Title: Polar metabolites in embryonic cerebrospinal fluid of E14.5 mice after maternal saline injection

Cerebrospinal fluid was drawn from the cisterna magna of mouse embryos at embryonic day 14.5, two days after their pregnant mothers received an intraperitoneal injection of saline. These are the controls for maternal immune activation, in which the mother is injected with polyI:C, a synthetic double-stranded RNA that mimics viral infection and is used to model risk factors for autism. Polar metabolites were measured by targeted hydrophilic-interaction LC-MS against a library of chemical standards.

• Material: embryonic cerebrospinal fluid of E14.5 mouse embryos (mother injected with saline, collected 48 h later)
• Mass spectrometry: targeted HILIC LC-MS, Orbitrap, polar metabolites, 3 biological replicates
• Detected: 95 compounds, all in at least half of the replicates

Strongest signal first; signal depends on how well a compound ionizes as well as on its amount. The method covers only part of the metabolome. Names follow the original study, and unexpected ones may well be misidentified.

metabolite	found_in
Ascorbic acid	3/3
Betaine	3/3
Carnitine	3/3
Choline	3/3
Arginine	3/3
Glutamine	3/3
Pantothenic acid	3/3
Histidine	3/3
Lysine	3/3
Proline	3/3
CAR 2:0	3/3
ADMA	3/3
Hypoxanthine	3/3
Threonine	3/3
Glyceric acid	3/3
Alanine	3/3
Sarcosine	3/3
Leucine	3/3
Lactic acid	3/3
Valine	3/3
Methionine	3/3
Phosphocholine	3/3
Citrulline	3/3
Methionine sulfoxide	3/3
Glycerophosphocholine	3/3
Phenylalanine	3/3
Tryptophan	3/3
Cytosine	3/3
CAR 4:0	3/3
Isoleucine	3/3
Tyrosine	3/3
Asparagine	3/3
Glucose	3/3
Taurine	3/3
Cytidine	3/3
Guanine	3/3
S-Adenosylmethionine	3/3
Pipecolic acid	3/3
Dimethylglycine	3/3
Serine	3/3
Argininosuccinic acid	3/3
1-Methylnicotinamide	3/3
Nicotinamide	3/3
Pyridoxal	3/3
CAR 5:0	3/3
Pseudouridine	3/3
CAR 3:0	3/3
Ornithine	3/3
Homocitrulline	3/3
Uric acid	3/3
Thymine	3/3
3-Methyl-2-oxovaleric acid	3/3
Guanidoacetic acid	3/3
Glutathione	3/3
Uridine	3/3
Orotic acid	2/3
Hydroxyproline or 5-Aminolevulinic acid	3/3
3-Hydroxyisobutyric acid	3/3
Palmitic acid	3/3
Kynurenine	3/3
Allantoin	3/3
N-alpha-Acetyllysine	3/3
3-Ureidopropionic acid	3/3
2-Hydroxybutyric acid	2/3
Uracil	3/3
3-Hydroxybutyric acid	2/3
Cystine	3/3
Biotin	3/3
Quinolinic acid	3/3
Adenosine	3/3
5-Methyltetrahydrofolic acid	3/3
2-Oxoisovaleric acid	3/3
Inosine	3/3
Phosphocreatine	3/3
Glutamic acid	3/3
Thymidine	3/3
Carnosine	3/3
Phosphoethanolamine	3/3
Xanthine	3/3
Glycerol 3-phosphate	3/3
Sorbitol	2/3
N-Acetylphenylalanine	3/3
Anserine	3/3
Glycine	3/3
Aspartic acid	3/3
S-Adenosylhomocysteine	3/3
Glyceraldehyde 3-phosphate	3/3
Glutathione disulfide	3/3
Hypotaurine	3/3
Saccharopine	3/3
Kynurenic acid	3/3
Adenine	2/3
5'-Methylthioadenosine	3/3
NAD+	3/3
Glucose 6-phosphate	3/3

Signal depends strongly on how well each compound ionizes, so metabolites known to be plentiful in CSF, such as glucose and lactate, can rank lower than their concentrations would suggest.